== MOB kinase activator-like 3 (Mob3) in Drosophila melanogaster [Q9VL13] ==

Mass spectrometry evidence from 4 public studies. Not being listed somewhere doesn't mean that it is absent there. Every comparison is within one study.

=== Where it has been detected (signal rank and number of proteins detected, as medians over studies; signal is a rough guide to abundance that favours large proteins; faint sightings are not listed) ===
S2R+ cells [rank 2100 of 4200 (1 study)]
head [rank 3200 of 5800 (2 studies, 3200 to 3300)]

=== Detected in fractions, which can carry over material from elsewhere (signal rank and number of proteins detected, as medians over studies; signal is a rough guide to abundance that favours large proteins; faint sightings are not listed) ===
S2 cells, lipid droplets [rank 1000 of 4100 (1 study)]